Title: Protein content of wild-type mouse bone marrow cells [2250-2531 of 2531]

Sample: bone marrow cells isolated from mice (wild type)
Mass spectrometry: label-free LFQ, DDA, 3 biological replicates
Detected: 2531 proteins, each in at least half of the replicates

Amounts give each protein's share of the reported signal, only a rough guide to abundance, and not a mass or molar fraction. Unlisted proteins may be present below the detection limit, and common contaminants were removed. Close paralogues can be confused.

Inactive phospholipase C-like protein 2 (Plcl2): 29 ppm, found in 2 of 3; Replication factor C subunit 5 (Rfc5): 29 ppm, found in 2 of 3; Cytochrome b5 type B (Cyb5b): 29 ppm; MORC family CW-type zinc finger protein 3 (Morc3): 29 ppm; Nesprin-3 (Syne3): 29 ppm; Dipeptidyl peptidase 9 (Dpp9): 29 ppm, found in 2 of 3; Type II inositol 1,4,5-trisphosphate 5-phosphatase (Inpp5b): 29 ppm, found in 2 of 3; Ras-related protein Ral-B (Ralb): 29 ppm, found in 2 of 3; Septin-8 (Septin8): 29 ppm, found in 2 of 3; NAD kinase 2, mitochondrial (Nadk2): 28 ppm.
Integrator complex subunit 10 (Ints10): 28 ppm, found in 2 of 3; Arf-GAP domain and FG repeat-containing protein 2 (Agfg2): 28 ppm; Histone acetyltransferase KAT7 (Kat7): 28 ppm, found in 2 of 3; Nuclear transcription factor Y subunit gamma (Nfyc): 28 ppm, found in 2 of 3; General transcription factor IIF subunit 1 (Gtf2f1): 28 ppm; Threonine--tRNA ligase 2, cytoplasmic (Tars3): 28 ppm, found in 2 of 3; X-ray repair cross-complementing protein 6 (Xrcc6): 28 ppm, found in 2 of 3; CLIP-associating protein 2 (Clasp2): 28 ppm; RNA 3'-terminal phosphate cyclase (RtcA): 28 ppm, found in 2 of 3; Opioid growth factor receptor (Ogfr): 28 ppm, found in 2 of 3.
Mitochondrial import inner membrane translocase subunit Tim23 (Timm23): 28 ppm; Mixed lineage kinase domain-like protein (Mlkl): 28 ppm, found in 2 of 3; Probable ATP-dependent RNA helicase DDX47 (Ddx47): 28 ppm, found in 2 of 3; Periodic tryptophan protein 1 homolog (Pwp1): 28 ppm, found in 2 of 3; Alanyl-tRNA editing protein Aarsd1 (Aarsd1): 28 ppm, found in 2 of 3; Cullin-2 (Cul2): 28 ppm, found in 2 of 3; Glutamine--fructose-6-phosphate aminotransferase [isomerizing] 1 (Gfpt1): 28 ppm, found in 2 of 3; Aldehyde dehydrogenase, cytosolic 1 (Aldh1a7): 28 ppm, found in 2 of 3; Ras-related protein Rab-3D (Rab3d): 28 ppm, found in 2 of 3; Integrin alpha-V (Itgav): 27 ppm, found in 2 of 3.
Carbonyl reductase [NADPH] 2 (Cbr2): 27 ppm, found in 2 of 3; Paralemmin-1 (Palm): 27 ppm, found in 2 of 3; Nuclear pore complex protein Nup153 (Nup153): 27 ppm; Butyrophilin-like protein 10 (Btnl10): 27 ppm, found in 2 of 3; Ras-related GTP-binding protein C (Rragc/Rragd): 27 ppm; PITH domain-containing protein 1 (Pithd1): 27 ppm; Erythroid transcription factor (Gata1): 27 ppm, found in 2 of 3; Zinc finger protein 638 (Znf638): 27 ppm; Dipeptidyl peptidase 1 (Ctsc): 27 ppm, found in 2 of 3; RNA polymerase II-associated factor 1 homolog (Paf1): 27 ppm.
Arylamine N-acetyltransferase 2 (Nat2): 27 ppm, found in 2 of 3; Ectonucleoside triphosphate diphosphohydrolase 1 (Entpd1): 27 ppm, found in 2 of 3; Chromatin assembly factor 1 subunit B (Chaf1b): 26 ppm, found in 2 of 3; Tubulin-specific chaperone cofactor E-like protein (Tbcel): 26 ppm, found in 2 of 3; Phosphoacetylglucosamine mutase (Pgm3): 26 ppm, found in 2 of 3; Syntaxin-4 (Stx4): 26 ppm, found in 2 of 3; Ubiquitin carboxyl-terminal hydrolase 19 (Usp19): 26 ppm; Galactokinase (Galk1): 26 ppm, found in 2 of 3; Sortilin-related receptor (Sorl1): 26 ppm, found in 2 of 3; Crooked neck-like protein 1 (Crnkl1): 26 ppm, found in 2 of 3.
N-acetyl-D-glucosamine kinase (Nagk): 26 ppm, found in 2 of 3; Outer mitochondrial transmembrane helix translocase (Atad1): 26 ppm, found in 2 of 3; Protein phosphatase 1F (Ppm1f): 26 ppm, found in 2 of 3; Cyclin-dependent kinase 9 (Cdk9): 26 ppm; Syntaxin-5 (Stx5): 26 ppm, found in 2 of 3; Cap-specific mRNA (nucleoside-2'-O-)-methyltransferase 1 (Cmtr1): 26 ppm, found in 2 of 3; DNA replication ATP-dependent helicase/nuclease DNA2 (Dna2): 25 ppm, found in 2 of 3; Kinesin light chain 1 (Klc1): 25 ppm, found in 2 of 3; Tripartite motif-containing 12C (Trim12c): 25 ppm, found in 2 of 3; Transcriptional repressor protein YY1 (Yy1/Yy2): 25 ppm.
Exosome complex component 10 (Exosc10): 25 ppm, found in 2 of 3; DnaJ homolog subfamily A member 3, mitochondrial (Dnaja3): 25 ppm, found in 2 of 3; Protein tyrosine phosphatase type IVA 2 (Ptp4a2/Ptp4a1): 25 ppm, found in 2 of 3; Peroxisomal N(1)-acetyl-spermine/spermidine oxidase (Paox): 25 ppm, found in 2 of 3; ADP-ribose glycohydrolase OARD1 (Oard1): 25 ppm, found in 2 of 3; Polyribonucleotide nucleotidyltransferase 1, mitochondrial (Pnpt1): 25 ppm, found in 2 of 3; Receptor-type tyrosine-protein phosphatase eta (Ptprj): 25 ppm, found in 2 of 3; Exosome complex component CSL4 (Exosc1): 25 ppm, found in 2 of 3; BUB3-interacting and GLEBS motif-containing protein ZNF207 (Znf207): 25 ppm, found in 2 of 3; Small ribosomal subunit protein uS9m (Mrps9): 25 ppm.
Molybdenum cofactor biosynthesis protein 1 (Mocs1): 25 ppm, found in 2 of 3; Disks large homolog 1 (Dlg1): 25 ppm, found in 2 of 3; NEDD8 ultimate buster 1 (Nub1): 25 ppm, found in 2 of 3; Integrator complex subunit 13 (IntS13): 25 ppm, found in 2 of 3; Lysophosphatidylserine lipase ABHD12 (Abhd12): 25 ppm, found in 2 of 3; RNA-binding protein 15 (Rbm15): 25 ppm; Kinetochore-associated protein 1 (Kntc1): 25 ppm, found in 2 of 3; Bis(5'-nucleosyl)-tetraphosphatase [asymmetrical] (Nudt2): 25 ppm; F-box only protein 30 (Fbxo30): 25 ppm, found in 2 of 3; PH-interacting protein (Phip): 25 ppm.
Probable ATP-dependent RNA helicase DDX56 (Ddx56): 25 ppm; Transcription initiation factor TFIID subunit 6 (Taf6): 25 ppm; E3 ubiquitin-protein ligase TRIM33 (Trim33): 25 ppm, found in 2 of 3; Protein Red (Ik): 25 ppm; SCY1-like protein 2 (Scyl2): 25 ppm, found in 2 of 3; Methyltransferase like 7A1 (Tmt1a): 24 ppm, found in 2 of 3; Rho GTPase activating protein 9 (Arhgap9): 24 ppm, found in 2 of 3; Protein PBDC1 (Pbdc1): 24 ppm, found in 2 of 3; Clathrin light chain B (Cltb): 24 ppm, found in 2 of 3; Intermembrane lipid transfer protein VPS13C (Vps13c): 24 ppm, found in 2 of 3.
Pre-mRNA-splicing factor RBM22 (Rbm22): 24 ppm, found in 2 of 3; Protein phosphatase 1B (Ppm1b): 24 ppm, found in 2 of 3; Anoctamin-6 (Ano6): 24 ppm, found in 2 of 3; Ran-binding protein 9 (Ranbp9): 24 ppm; Glutathione S-transferase LANCL1 (Lancl1): 24 ppm, found in 2 of 3; Eukaryotic translation initiation factor 4 gamma 3 (Eif4g3): 24 ppm; GEM-interacting protein (Gmip): 23 ppm; N-alpha-acetyltransferase 25, NatB auxiliary subunit (Naa25): 23 ppm, found in 2 of 3; Polyadenylate-binding protein-interacting protein 1 (Paip1): 23 ppm, found in 2 of 3; Pre-mRNA-splicing factor SYF1 (Xab2): 23 ppm, found in 2 of 3.
CAP-Gly domain-containing linker protein 1 (Clip1): 23 ppm, found in 2 of 3; Echinoderm microtubule-associated protein-like 3 (Eml3): 23 ppm, found in 2 of 3; Nipped-B-like protein (Nipbl): 23 ppm; RNA polymerase II subunit A C-terminal domain phosphatase (Ctdp1): 23 ppm, found in 2 of 3; 5-formyltetrahydrofolate cyclo-ligase (Mthfsl): 23 ppm, found in 2 of 3; Plasma membrane calcium-transporting ATPase 1 (Atp2b1): 23 ppm, found in 2 of 3; Activity-dependent neuroprotector homeobox protein (Adnp): 23 ppm; Aldehyde dehydrogenase X, mitochondrial (Aldh1b1): 23 ppm, found in 2 of 3; Nucleoporin Nup37 (Nup37): 23 ppm, found in 2 of 3; Dihydroorotate dehydrogenase (quinone), mitochondrial (Dhodh): 23 ppm, found in 2 of 3.
Mitotic spindle assembly checkpoint protein MAD1 (Mad1l1): 23 ppm; Tetratricopeptide repeat protein 38 (Ttc38): 23 ppm, found in 2 of 3; Centromere/kinetochore protein zw10 homolog (Zw10): 23 ppm, found in 2 of 3; Immunoglobulin heavy constant gamma 2B (Ighg2b): 23 ppm, found in 2 of 3; Gasdermin-E (Gsdme): 23 ppm, found in 2 of 3; Protein NDRG1 (Ndrg1): 22 ppm, found in 2 of 3; Methylglutaconyl-CoA hydratase, mitochondrial (Auh): 22 ppm, found in 2 of 3; Large ribosomal subunit protein uL22m (Mrpl22): 22 ppm, found in 2 of 3; WD repeat-containing protein 48 (Wdr48): 22 ppm, found in 2 of 3; Integrator complex subunit 4 (Ints4): 22 ppm.
Selenide, water dikinase 2 (Sephs2): 22 ppm, found in 2 of 3; Filamin-C (Flnc): 22 ppm; Deubiquitinating protein VCPIP1 (Vcpip1): 22 ppm, found in 2 of 3; Intersectin-1 (Itsn1): 22 ppm, found in 2 of 3; Ras-related protein Ral-A (Rala): 21 ppm, found in 2 of 3; Phosphatidylinositol 5-phosphate 4-kinase type-2 gamma (Pip4k2c): 21 ppm, found in 2 of 3; THO complex subunit 5 homolog (Thoc5): 21 ppm, found in 2 of 3; Vacuolar protein-sorting-associated protein 36 (Vps36): 21 ppm, found in 2 of 3; Superkiller complex protein 3 (Skic3): 21 ppm; Aspartate--tRNA ligase, mitochondrial (Dars2): 21 ppm, found in 2 of 3.
Allograft inflammatory factor 1 (Aif1): 21 ppm, found in 2 of 3; Death-inducer obliterator 1 (Dido1): 21 ppm, found in 2 of 3; Phosducin-like protein 3 (Pdcl3): 21 ppm, found in 2 of 3; AP-3 complex subunit sigma-1 (Ap3s1): 21 ppm, found in 2 of 3; MICOS complex subunit Mic25 (Chchd6): 21 ppm, found in 2 of 3; Lysosomal acid lipase/cholesteryl ester hydrolase (Lipa): 21 ppm, found in 2 of 3; Actin-histidine N-methyltransferase (Setd3): 21 ppm, found in 2 of 3; Nuclear valosin-containing protein-like (Nvl): 21 ppm, found in 2 of 3; F-box only protein 7 (Fbxo7): 21 ppm, found in 2 of 3; PHD finger protein 14 (Phf14): 21 ppm, found in 2 of 3.
Cullin-4B (Cul4b): 21 ppm; Protein phosphatase 1 regulatory subunit 21 (Ppp1r21): 21 ppm, found in 2 of 3; Hepatoma-derived growth factor-related protein 2 (Hdgfl2): 21 ppm; GPI-anchor transamidase component PIGS (Pigs): 21 ppm, found in 2 of 3; N-alpha-acetyltransferase 35, NatC auxiliary subunit (Naa35): 21 ppm, found in 2 of 3; Testis-expressed protein 2 (Tex2): 21 ppm, found in 2 of 3; Fc receptor-like A (Fcrla): 20 ppm, found in 2 of 3; Endoglin (Eng): 20 ppm, found in 2 of 3; Synaptojanin-2-binding protein (Synj2bp): 20 ppm, found in 2 of 3; Zinc finger CCCH domain-containing protein 11A (Zc3h11a): 20 ppm.
E3 ubiquitin-protein ligase BRE1B (Rnf40): 20 ppm; Ribonuclease P protein subunit p30 (Rpp30): 20 ppm, found in 2 of 3; Alpha-ketoglutarate-dependent dioxygenase FTO (Fto): 20 ppm, found in 2 of 3; CYFIP-related Rac1 interactor A (Cyria): 20 ppm, found in 2 of 3; H-2 class II histocompatibility antigen, A beta chain (H2-Ab1): 20 ppm; Cytosolic phospholipase A2 (Pla2g4a): 20 ppm, found in 2 of 3; Nicotinate phosphoribosyltransferase (Naprt): 20 ppm, found in 2 of 3; Vacuolar protein sorting-associated protein 16 homolog (Vps16): 20 ppm, found in 2 of 3; Transforming growth factor beta-1 proprotein (Tgfb1): 20 ppm, found in 2 of 3; Mediator of DNA damage checkpoint protein 1 (Mdc1): 20 ppm, found in 2 of 3.
SWI/SNF-related matrix-associated actin-dependent regulator of chromatin subfamily D member 1 (Smarcd1): 20 ppm; Striatin-4 (Strn4): 20 ppm, found in 2 of 3; Remodeling and spacing factor 1 (Rsf1): 20 ppm; Ceramide transfer protein (Cert1): 20 ppm, found in 2 of 3; Protein pelota homolog (Pelo): 20 ppm; Protein PRRC1 (Prrc1): 20 ppm, found in 2 of 3; UDP-glucuronosyltransferase 1A7 (Ugt1a7): 20 ppm, found in 2 of 3; cAMP-dependent protein kinase type II-alpha regulatory subunit (Prkar2a): 20 ppm, found in 2 of 3; Lys-63-specific deubiquitinase BRCC36 (Brcc3): 20 ppm, found in 2 of 3; AT-rich interactive domain-containing protein 2 (Arid2): 20 ppm, found in 2 of 3.
Rho GTPase-activating protein 18 (Arhgap18): 20 ppm, found in 2 of 3; Endothelial cell-selective adhesion molecule (Esam): 20 ppm; Kinesin-like protein KIF23 (Kif23): 19 ppm, found in 2 of 3; T-cell-specific guanine nucleotide triphosphate-binding protein 1 (Tgtp1/Tgtp2): 19 ppm, found in 2 of 3; Pumilio homolog 3 (Pum3): 19 ppm, found in 2 of 3; Elongation factor-like GTPase 1 (Efl1): 19 ppm, found in 2 of 3; Neudesin (Nenf): 19 ppm, found in 2 of 3; Apoptosis regulator BAX (Bax): 19 ppm, found in 2 of 3; NFX1-type zinc finger-containing protein 1 (Znfx1): 19 ppm, found in 2 of 3; DnaJ homolog subfamily B member 6 (Dnajb6): 19 ppm, found in 2 of 3.
Arsenite methyltransferase (As3mt): 19 ppm, found in 2 of 3; Sorting nexin-18 (Snx18): 19 ppm, found in 2 of 3; Major facilitator superfamily domain-containing protein 10 (Mfsd10): 19 ppm, found in 2 of 3; Tuftelin-interacting protein 11 (Tfip11): 19 ppm, found in 2 of 3; Queuine tRNA-ribosyltransferase catalytic subunit 1 (Qtrt1): 19 ppm; Polycomb protein EED (Eed): 19 ppm, found in 2 of 3; Tyrosine-protein kinase Fes/Fps (Fes): 19 ppm, found in 2 of 3; N-acetylgalactosamine kinase (Galk2): 18 ppm, found in 2 of 3; Amine oxidase [flavin-containing] B (Maob): 18 ppm, found in 2 of 3; Polypeptide N-acetylgalactosaminyltransferase 1 (Galnt1): 18 ppm, found in 2 of 3.
Dedicator of cytokinesis protein 10 (Dock10): 18 ppm; Nuclear transcription factor Y subunit beta (Nfyb): 18 ppm, found in 2 of 3; Peroxisomal trans-2-enoyl-CoA reductase (Pecr): 18 ppm, found in 2 of 3; RNA-binding protein 27 (Rbm27): 18 ppm, found in 2 of 3; DnaJ homolog subfamily C member 10 (Dnajc10): 18 ppm, found in 2 of 3; Calcium uptake protein 1, mitochondrial (Micu1): 18 ppm, found in 2 of 3; Nuclear receptor coactivator 5 (Ncoa5): 18 ppm, found in 2 of 3; Volume-regulated anion channel subunit LRRC8C (Lrrc8c): 18 ppm, found in 2 of 3; Antileukoproteinase (Slpi): 18 ppm, found in 2 of 3; Transmembrane and coiled-coil domains protein 2 (Tmcc2): 18 ppm, found in 2 of 3.
Origin recognition complex subunit 1 (Orc1): 18 ppm, found in 2 of 3; Zinc finger RNA-binding protein (Zfr): 18 ppm, found in 2 of 3; Antigen peptide transporter 1 (Tap1): 18 ppm, found in 2 of 3; Peptidyl-prolyl cis-trans isomerase E (Ppie): 18 ppm, found in 2 of 3; ATP-dependent RNA helicase SUPV3L1, mitochondrial (Supv3l1): 17 ppm, found in 2 of 3; Clusterin (Clu): 17 ppm, found in 2 of 3; Interferon-induced helicase C domain-containing protein 1 (Ifih1): 17 ppm, found in 2 of 3; mRNA (2'-O-methyladenosine-N(6)-)-methyltransferase (Pcif1): 17 ppm; Serine/threonine-protein kinase TBK1 (Tbk1): 17 ppm, found in 2 of 3; Vitamin D-binding protein (Gc): 17 ppm, found in 2 of 3.
Vacuolar protein sorting-associated protein 33A (Vps33a): 17 ppm, found in 2 of 3; YLP motif-containing protein 1 (Ylpm1): 17 ppm, found in 2 of 3; Ribonuclease H2 subunit A (Rnaseh2a): 17 ppm, found in 2 of 3; T-cell acute lymphocytic leukemia protein 1 homolog (Tal1): 17 ppm, found in 2 of 3; Phosphatidylinositol 3,4,5-trisphosphate-dependent Rac exchanger 1 protein (Prex1): 17 ppm, found in 2 of 3; CCR4-NOT transcription complex subunit 2 (Cnot2): 17 ppm, found in 2 of 3; Protein FAM76B (Fam76b): 17 ppm, found in 2 of 3; Bystin (Bysl): 17 ppm, found in 2 of 3; Transcription factor Sp3 (Sp3): 17 ppm, found in 2 of 3; Myc box-dependent-interacting protein 1 (Bin1): 16 ppm, found in 2 of 3.
Ribosomal oxygenase 1 (Riox1): 16 ppm, found in 2 of 3; Selenoprotein S (Selenos): 16 ppm; Syntaxin-binding protein 3 (Stxbp3): 16 ppm, found in 2 of 3; AP2-associated protein kinase 1 (Aak1): 16 ppm, found in 2 of 3; Putative RNA-binding protein Luc7-like 1 (Luc7l): 16 ppm, found in 2 of 3; SLIT-ROBO Rho GTPase-activating protein 2 (Srgap2): 16 ppm, found in 2 of 3; Protein mono-ADP-ribosyltransferase PARP10 (Parp10): 15 ppm, found in 2 of 3; Cilia- and flagella-associated protein 20 (Cfap20): 15 ppm, found in 2 of 3; Ribosomal protein S6 kinase alpha-5 (Rps6ka5): 15 ppm, found in 2 of 3; SAFB-like transcription modulator (Sltm): 15 ppm, found in 2 of 3.
Catenin beta-1 (Ctnnb1): 15 ppm; Band 4.1-like protein 3 (Epb41l3): 15 ppm, found in 2 of 3; Zinc finger protein ZPR1 (Zpr1): 15 ppm, found in 2 of 3; Protein jagunal homolog 1 (Jagn1): 15 ppm, found in 2 of 3; Scaffold attachment factor B2 (Safb2): 14 ppm, found in 2 of 3; Anaphase-promoting complex subunit 7 (Anapc7): 14 ppm, found in 2 of 3; Golgin subfamily A member 2 (Golga2): 14 ppm, found in 2 of 3; Four and a half LIM domains protein 3 (Fhl3): 14 ppm, found in 2 of 3; Lysosomal acid glucosylceramidase (Gba1): 14 ppm, found in 2 of 3; Pre-B-cell leukemia transcription factor-interacting protein 1 (Pbxip1): 14 ppm, found in 2 of 3.
Proteasome activator complex subunit 4 (Psme4): 14 ppm, found in 2 of 3; GA-binding protein subunit beta-2 (Gabpb2): 14 ppm, found in 2 of 3; Ribosomal RNA processing protein 1 homolog A (Rrp1): 14 ppm, found in 2 of 3; Histone acetyltransferase p300 (Ep300): 14 ppm, found in 2 of 3; Glutamyl aminopeptidase (Enpep): 14 ppm, found in 2 of 3; Sequestosome-1 (Sqstm1): 13 ppm, found in 2 of 3; Histone H3.3 (H3-3a/H3-5): 13 ppm, found in 2 of 3; Importin subunit alpha-3 (Kpna4): 13 ppm, found in 2 of 3; Structural maintenance of chromosomes protein 6 (Smc6): 13 ppm; Condensin-2 complex subunit G2 (Ncapg2): 13 ppm, found in 2 of 3.
Tax1-binding protein 1 homolog (Tax1bp1): 13 ppm; Protein mono-ADP-ribosyltransferase PARP14 (Parp14): 13 ppm, found in 2 of 3; Cathepsin K (Ctsk): 13 ppm, found in 2 of 3; Coagulation factor X (F10): 13 ppm, found in 2 of 3; E3 ubiquitin-protein ligase UBR2 (Ubr2): 12 ppm, found in 2 of 3; Biogenesis of lysosome-related organelles complex 1 subunit 1 (Bloc1s1): 12 ppm, found in 2 of 3; Acetyl-coenzyme A synthetase, cytoplasmic (Acss2): 12 ppm, found in 2 of 3; ATPase family, AAA domain containing 2B (Atad2b): 12 ppm, found in 2 of 3; Dimethylaniline monooxygenase [N-oxide-forming] 2 (Fmo2): 12 ppm, found in 2 of 3; Histone-lysine N-methyltransferase NSD2 (Nsd2): 11 ppm, found in 2 of 3.
Bifunctional 3'-phosphoadenosine 5'-phosphosulfate synthase 2 (Papss2): 11 ppm, found in 2 of 3; Exocyst complex component 4 (Exoc4): 11 ppm, found in 2 of 3; N-acetylglucosamine-1-phosphodiester alpha-N-acetylglucosaminidase (Nagpa): 11 ppm, found in 2 of 3; Lipopolysaccharide-responsive and beige-like anchor protein (Lrba): 11 ppm, found in 2 of 3; Glucocorticoid receptor (Nr3c1): 11 ppm, found in 2 of 3; Exocyst complex component 7 (Exoc7): 11 ppm, found in 2 of 3; Protein LSM12 (Lsm12): 11 ppm, found in 2 of 3; Ubiquitin carboxyl-terminal hydrolase MINDY-2 (Mindy2): 10 ppm, found in 2 of 3; ATP-dependent RNA helicase DDX24 (Ddx24): 10 ppm, found in 2 of 3; Chymase (Cma1): 10 ppm, found in 2 of 3.
BAG family molecular chaperone regulator 5 (Bag5): 9.9 ppm, found in 2 of 3; Regulation of nuclear pre-mRNA domain-containing protein 2 (Rprd2): 9.7 ppm, found in 2 of 3; Arginyl-tRNA--protein transferase 1 (Ate1): 9.5 ppm, found in 2 of 3; Disintegrin and metalloproteinase domain-containing protein 17 (Adam17): 9.4 ppm, found in 2 of 3; Bromodomain-containing protein 7 (Brd7): 9.3 ppm, found in 2 of 3; Ubiquitin-protein ligase E3C (Ube3c): 9.3 ppm, found in 2 of 3; YTH domain-containing family protein 3 (Ythdf3): 9.1 ppm, found in 2 of 3; Formin-binding protein 4 (Fnbp4): 7.7 ppm, found in 2 of 3; RING finger and CHY zinc finger domain-containing protein 1 (Rchy1): 7.6 ppm, found in 2 of 3; Testin (Tes): 6.7 ppm, found in 2 of 3.
TRIO and F-actin-binding protein (Triobp): 6.5 ppm, found in 2 of 3; Elongator complex protein 4 (Elp4): 5.8 ppm, found in 2 of 3.